== CHLRE_02g088000v5 Prohibitin, Chlamydomonas reinhardtii ==

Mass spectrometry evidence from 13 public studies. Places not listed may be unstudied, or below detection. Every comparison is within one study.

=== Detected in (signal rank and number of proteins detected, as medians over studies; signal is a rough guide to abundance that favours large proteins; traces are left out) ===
  cultured cells	no. 570 of 2600 (11 studies, middle half 450 to 640)

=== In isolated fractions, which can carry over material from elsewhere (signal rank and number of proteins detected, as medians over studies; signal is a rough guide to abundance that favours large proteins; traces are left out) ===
  cultured cells, membranes	no. 300 of 1800 (1 study)
  cultured cells, thylakoids	no. 380 of 2200 (1 study)